APOL, MICOS complex subunit MIC27 in Bos taurus

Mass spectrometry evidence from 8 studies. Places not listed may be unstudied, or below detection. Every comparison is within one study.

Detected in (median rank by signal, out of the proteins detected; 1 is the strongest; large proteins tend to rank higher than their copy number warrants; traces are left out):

  kidney  #1000 of 5200 (1 study)
  myoblasts  #1100 of 4800 (1 study)
  arcuate nucleus  #1300 of 4300 (1 study)
  anterior pituitary  #1700 of 3800 (1 study)
  cumulus cells  #1300 of 2100 (1 study)
  testis  #2300 of 4400 (1 study)
  granulosa cells  #2900 of 4100 (1 study)

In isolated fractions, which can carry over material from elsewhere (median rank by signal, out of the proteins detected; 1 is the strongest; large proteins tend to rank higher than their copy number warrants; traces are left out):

  heart, mitochondria  #200 of 3500 (1 study)